ZMO1211 Pyridine nucleotide-disulfide oxidoreductase dimerization region in Zymomonas mobilis

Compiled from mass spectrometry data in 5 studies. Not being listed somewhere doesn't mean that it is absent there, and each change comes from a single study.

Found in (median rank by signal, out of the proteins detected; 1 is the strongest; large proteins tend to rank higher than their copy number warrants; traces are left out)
cultured cells | rank 700 of 1500 (5 studies, 680 to 800)

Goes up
oxygen exposure for 15 min vs anaerobic time zero [Zymomonas mobilis ZM4 cultures in minimal glucose medium]: 2.2x (n=3)
oxygen exposure for 30 min vs anaerobic time zero [Zymomonas mobilis ZM4 cultures in minimal glucose medium]: 3.8x (n=3)
oxygen exposure for 60 min vs anaerobic time zero [Zymomonas mobilis ZM4 cultures in minimal glucose medium]: 4.2x (n=3)
oxygen exposure for 120 min vs anaerobic time zero [Zymomonas mobilis ZM4 cultures in minimal glucose medium]: 4.3x (n=3)
cellobiose-adapted growth vs glucose growth [cell pellets of Zymomonas mobilis ZM4 expressing Caulobacter crescentus glycosyl hydrolase GH3]: 2.9x (n=3)
cellobiose-adapted growth vs glucose growth [extracellular fraction (culture supernatant) of Zymomonas mobilis ZM4 expressing Caulobacter crescentus glycosyl hydrolase GH3]: 3.5x (n=3)
aerobic vs anaerobic growth, rich medium, growth phase [Zymomonas mobilis ZM4 cells grown in rich medium with glucose]: 3.2x (n=3)
aerobic vs anaerobic growth, rich medium, stationary phase [Zymomonas mobilis ZM4 cells grown in rich medium with glucose]: 4.1x (n=3)
25% hydrolysate vs minimal medium [Zymomonas mobilis ZM4 cultures grown anaerobically]: 2.5x (n=3)
50% hydrolysate vs minimal medium [Zymomonas mobilis ZM4 cultures grown anaerobically]: 2.1x (n=3)
100% hydrolysate vs minimal medium [Zymomonas mobilis ZM4 cultures grown anaerobically]: 2.6x (n=3)
0.6 M ethanol vs untreated minimal medium [Zymomonas mobilis ZM4 cultures grown anaerobically]: 1.6x (n=3); this study has 3 more such comparisons